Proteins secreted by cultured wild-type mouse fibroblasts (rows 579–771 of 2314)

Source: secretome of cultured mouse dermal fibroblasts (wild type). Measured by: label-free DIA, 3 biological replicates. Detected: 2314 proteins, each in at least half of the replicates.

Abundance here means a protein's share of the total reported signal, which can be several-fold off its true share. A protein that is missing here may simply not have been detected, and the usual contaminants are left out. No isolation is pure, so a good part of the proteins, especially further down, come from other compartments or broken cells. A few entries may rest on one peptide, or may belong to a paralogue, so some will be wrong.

  Tfg – TFG protein [0.022%]
  Fhl2 – Four and a half LIM domains protein 2 [0.022%]
  Tax1bp3 – Tax1-binding protein 3 [0.022%]
  Aldh7a1 – Alpha-aminoadipic semialdehyde dehydrogenase [0.022%]
  Adh5 – Alcohol dehydrogenase class-3 [0.022%]
  Uggt1 – UDP-glucose:glycoprotein glucosyltransferase 1 [0.022%]
  Adk – Adenosine kinase [0.022%]
  Ero1a – ERO1-like protein alpha [0.022%]
  Sri – Sorcin [0.022%]
  Rab7a – Ras-related protein Rab-7a [0.022%]
  Idua – Alpha-L-iduronidase [0.022%]
  Hspb1 – Heat shock protein beta-1 [0.022%]
  Grpel1 – GrpE protein homolog 1, mitochondrial [0.022%]
  Pdcd5 – Programmed cell death protein 5 [0.022%]
  Rps15a – Small ribosomal subunit protein uS8 [0.022%]
  Coro1c – Coronin-1C [0.022%]
  Sh3bgrl3 – SH3 domain-binding glutamic acid-rich-like protein 3 [0.022%]
  Mfge8 – Lactadherin [0.022%]
  Igfbp4 – Insulin-like growth factor-binding protein 4 [0.022%]
  Kars1 – Lysine--tRNA ligase [0.021%]
  Gba1 – Lysosomal acid glucosylceramidase [0.021%]
  Pea15 – Astrocytic phosphoprotein PEA-15 [0.021%]
  Uchl4/Uchl3 – Ubiquitin carboxyl-terminal hydrolase isozyme L4 [0.021%]
  Minpp1 – Multiple inositol polyphosphate phosphatase 1 [0.021%]
  Clstn1 – Calsyntenin-1 [0.021%]
  Serpine2 – Glia-derived nexin [0.021%]
  Fhl3 – Four and a half LIM domains protein 3 [0.021%]
  Ccn4 – CCN family member 4 [0.021%]
  Man2b1 – Lysosomal alpha-mannosidase [0.021%]
  Tiprl – TIP41-like protein [0.021%]
  Lxn – Latexin [0.021%]
  S100a10 – Protein S100-A10 [0.021%]
  Ahsa1 – Activator of 90 kDa heat shock protein ATPase homolog 1 [0.021%]
  Hsbp1 – Heat shock factor-binding protein 1 [0.021%]
  Myof – Myoferlin [0.021%]
  Septin9 – Septin-9 [0.021%]
  Hnrnpf/Hnrnph2/Hnrnph1 – Heterogeneous nuclear ribonucleoprotein F [0.021%]
  Hadh – Hydroxyacyl-coenzyme A dehydrogenase, mitochondrial [0.021%]
  Anp32b – Acidic leucine-rich nuclear phosphoprotein 32 family member B [0.021%]
  Eif6 – Eukaryotic translation initiation factor 6 [0.021%]
  Khsrp – Far upstream element-binding protein 2 [0.021%]
  Pitpna – Phosphatidylinositol transfer protein alpha isoform [0.021%]
  QNG1 – Queuosine 5'-phosphate N-glycosylase/hydrolase [0.021%]
  Igf2 – Insulin-like growth factor 2 [0.02%]
  C1qtnf5 – Complement C1q tumor necrosis factor-related protein 5 [0.02%]
  Cdc37 – Hsp90 co-chaperone Cdc37 [0.02%]
  Psmd5 – 26S proteasome non-ATPase regulatory subunit 5 [0.02%]
  Mesd – LRP chaperone MESD [0.02%]
  Glud1 – Glutamate dehydrogenase 1, mitochondrial [0.02%]
  Dpt – Dermatopontin [0.02%]
  Adprh – ADP-ribosylhydrolase ARH1 [0.02%]
  Cav1 – Caveolin-1 [0.02%]
  Map1b – Microtubule-associated protein 1B [0.02%]
  Nenf – Neudesin [0.02%]
  Epdr1 – Mammalian ependymin-related protein 1 [0.02%]
  Psmd14 – 26S proteasome non-ATPase regulatory subunit 14 [0.02%]
  Enoph1 – Enolase-phosphatase E1 [0.02%]
  Shmt2 – Serine hydroxymethyltransferase, mitochondrial [0.02%]
  Vwa5a – von Willebrand factor A domain-containing protein 5A [0.02%]
  Rhoa/Rhoc/Rhob – Transforming protein RhoA [0.02%]
  Septin7 – Septin-7 [0.02%]
  Rbm3 – RNA-binding protein 3 [0.02%]
  Tpp2 – Tripeptidyl-peptidase 2 [0.02%]
  Coro1b – Coronin-1B [0.02%]
  Prkacb/Prkaca – cAMP-dependent protein kinase catalytic subunit beta [0.019%]
  Lrrfip1 – Leucine-rich repeat flightless-interacting protein 1 [0.019%]
  Atp5f1b – ATP synthase F(1) complex catalytic subunit beta, mitochondrial [0.019%]
  Tollip – Toll-interacting protein [0.019%]
  Eloc – Elongin-C [0.019%]
  Ahcy – Adenosylhomocysteinase [0.019%]
  Atp6v1b2 – V-type proton ATPase subunit B, brain isoform [0.019%]
  Olfml3 – Olfactomedin-like protein 3 [0.019%]
  Anp32a – Acidic leucine-rich nuclear phosphoprotein 32 family member A [0.019%]
  Lactb2 – Endoribonuclease LACTB2 [0.019%]
  Nit2 – Omega-amidase NIT2 [0.019%]
  Yipf3 – Protein YIPF3 [0.019%]
  Ranbp1 – Ran-specific GTPase-activating protein [0.019%]
  Eif4b – Eukaryotic translation initiation factor 4B [0.019%]
  Cavin2 – Caveolae-associated protein 2 [0.019%]
  Txn2 – Thioredoxin, mitochondrial [0.019%]
  C4b – Complement C4-B [0.019%]
  Snx12 – Sorting nexin-12 [0.019%]
  Actbl2 – Beta-actin-like protein 2 [0.019%]
  Tuba8 – Tubulin alpha-8 chain [0.019%]
  Ppt1 – Palmitoyl-protein thioesterase 1 [0.019%]
  Apmap – Adipocyte plasma membrane-associated protein [0.019%]
  C1ra/C1rb/C1rl – Complement C1r-A subcomponent [0.019%]
  Pfas – Phosphoribosylformylglycinamidine synthase [0.018%]
  Mtap – S-methyl-5'-thioadenosine phosphorylase [0.018%]
  Pafah1b1 – Platelet-activating factor acetylhydrolase IB subunit beta [0.018%]
  Tgfbr3 – Transforming growth factor beta receptor type 3 [0.018%]
  Tpd52l2 – Tumor protein D54 [0.018%]
  Fh – Fumarate hydratase, mitochondrial [0.018%]
  Ifi30 – Gamma-interferon-inducible lysosomal thiol reductase [0.018%]
  Ext2 – Exostosin-2 [0.018%]
  Ola1 – Obg-like ATPase 1 [0.018%]
  Kpna3 – Importin subunit alpha-4 [0.018%]
  Sgta – Small glutamine-rich tetratricopeptide repeat-containing protein alpha [0.018%]
  Dynlrb1 – Dynein light chain roadblock-type 1 [0.018%]
  Agrn – Agrin [0.018%]
  Ncl – Nucleolin [0.018%]
  Sh3kbp1 – SH3 domain-containing kinase-binding protein 1 [0.018%]
  Czib – CXXC motif containing zinc binding protein [0.018%]
  Cpq – Carboxypeptidase Q [0.018%]
  Hnrnpc – Heterogeneous nuclear ribonucleoproteins C1/C2 [0.018%]
  Eif2a – Eukaryotic translation initiation factor 2A [0.018%]
  Epb41l3/Epb41/Epb41l1 – Band 4.1-like protein 3 [0.018%]
  Ehd1/Ehd3 – EH domain-containing protein 1 [0.018%]
  Anxa1 – Annexin A1 [0.018%]
  Nap1l1 – Nucleosome assembly protein 1-like 1 [0.018%]
  Ppa1 – Inorganic pyrophosphatase [0.018%]
  Banf1 – Barrier-to-autointegration factor [0.018%]
  Pfdn2 – Prefoldin subunit 2 [0.018%]
  Psmd11 – 26S proteasome non-ATPase regulatory subunit 11 [0.018%]
  Niban2 – Protein Niban 2 [0.018%]
  Cth – Cystathionine gamma-lyase [0.018%]
  Thop1 – Thimet oligopeptidase [0.018%]
  Eif2s1 – Eukaryotic translation initiation factor 2 subunit 1 [0.017%]
  Eif3g – Eukaryotic translation initiation factor 3 subunit G [0.017%]
  Iars1 – Isoleucine--tRNA ligase, cytoplasmic [0.017%]
  Rpe – Ribulose-phosphate 3-epimerase [0.017%]
  Fbn2 – Fibrillin-2 [0.017%]
  Gusb – Beta-glucuronidase [0.017%]
  H3-3a/H3-5/H3c2/… – Histone H3.3 [0.017%]
  Memo1 – Protein MEMO1 [0.017%]
  Dars1 – Aspartate--tRNA ligase, cytoplasmic [0.017%]
  Dpp7 – Dipeptidyl peptidase 2 [0.017%]
  Magoh/Magohb – Protein mago nashi homolog [0.017%]
  Ostf1 – Osteoclast-stimulating factor 1 [0.017%]
  Nln – Neurolysin, mitochondrial [0.017%]
  Pdlim1 – PDZ and LIM domain protein 1 [0.017%]
  Lmod1 – Leiomodin-1 [0.017%]
  Ap2s1 – AP-2 complex subunit sigma [0.017%]
  Pdap1 – 28 kDa heat- and acid-stable phosphoprotein [0.017%]
  Col2a1 – Collagen alpha-1(II) chain [0.017%]
  Rps3a – Small ribosomal subunit protein eS1 [0.017%]
  Olfml2b – Olfactomedin-like protein 2B [0.017%]
  Ehd2 – EH domain-containing protein 2 [0.017%]
  Psmc6 – 26S proteasome regulatory subunit 10B [0.017%]
  Caprin1 – Caprin-1 [0.017%]
  Gpx1 – Glutathione peroxidase 1 [0.017%]
  Nedd4 – E3 ubiquitin-protein ligase NEDD4 [0.017%]
  Hk1 – Hexokinase-1 [0.017%]
  Rbmx/Rbmxl1 – RNA-binding motif protein, X chromosome [0.017%]
  Eif3a – Eukaryotic translation initiation factor 3 subunit A [0.017%]
  Plpbp – Pyridoxal phosphate homeostasis protein [0.017%]
  Rida – 2-iminobutanoate/2-iminopropanoate deaminase [0.017%]
  Marcks – Myristoylated alanine-rich C-kinase substrate [0.017%]
  Ap2a1 – AP-2 complex subunit alpha-1 [0.017%]
  Hdlbp – Vigilin [0.017%]
  Gpc1 – Glypican-1 [0.017%]
  Set – Protein SET [0.017%]
  Ubqln2 – Ubiquilin-2 [0.017%]
  Ugp2 – UTP--glucose-1-phosphate uridylyltransferase [0.016%]
  Oxct1 – Succinyl-CoA:3-ketoacid coenzyme A transferase 1, mitochondrial [0.016%]
  Sumo1 – Small ubiquitin-related modifier 1 [0.016%]
  Hmga2 – High mobility group protein HMGI-C [0.016%]
  Cdc42 – Cell division control protein 42 homolog [0.016%]
  Bpnt1 – 3'(2'),5'-bisphosphate nucleotidase 1 [0.016%]
  Naca – Nascent polypeptide-associated complex subunit alpha, muscle-specific form [0.016%]
  Hnrnpd – Heterogeneous nuclear ribonucleoprotein D0 [0.016%]
  Loxl1 – Lysyl oxidase homolog 1 [0.016%]
  Nudc – Nuclear migration protein nudC [0.016%]
  Arpin – Arpin [0.016%]
  Anxa5 – Annexin A5 [0.016%]
  Iah1 – Isoamyl acetate-hydrolyzing esterase 1 homolog [0.016%]
  Sfpq – Splicing factor, proline- and glutamine-rich [0.016%]
  Canx – Calnexin [0.016%]
  Adam12 – Disintegrin and metalloproteinase domain-containing protein 12 [0.016%]
  Pdxk – Pyridoxal kinase [0.016%]
  Il4r – Interleukin-4 receptor subunit alpha [0.016%]
  Pla2g7 – Platelet-activating factor acetylhydrolase [0.016%]
  Ap2m1 – AP-2 complex subunit mu [0.016%]
  Ipo7 – Importin-7 [0.016%]
  St13 – Hsc70-interacting protein [0.016%]
  Pcsk9 – Proprotein convertase subtilisin/kexin type 9 [0.016%]
  Rcc2 – Protein RCC2 [0.016%]
  Nsfl1c – NSFL1 cofactor p47 [0.016%]
  Rpl24 – Large ribosomal subunit protein eL24 [0.016%]
  Cltb – Clathrin light chain B [0.016%]
  Psmd12 – 26S proteasome non-ATPase regulatory subunit 12 [0.016%]
  Eif4e – Eukaryotic translation initiation factor 4E [0.016%]
  Atp5if1 – ATPase inhibitor, mitochondrial [0.015%]
  Eif3b – Eukaryotic translation initiation factor 3 subunit B [0.015%]
  Arsb – Arylsulfatase B [0.015%]
  Skp1 – S-phase kinase-associated protein 1 [0.015%]
  Eif2s3x/Eif2s3y – Eukaryotic translation initiation factor 2 subunit 3, X-linked [0.015%]
  Prpf19 – Pre-mRNA-processing factor 19 [0.015%]
  Nampt – Nicotinamide phosphoribosyltransferase [0.015%]
  Vcam1 – Vascular cell adhesion protein 1 [0.015%]
  Cavin1 – Caveolae-associated protein 1 [0.015%]
  Myg1 – MYG1 exonuclease [0.015%]
  Sod2 – Superoxide dismutase [Mn], mitochondrial [0.015%]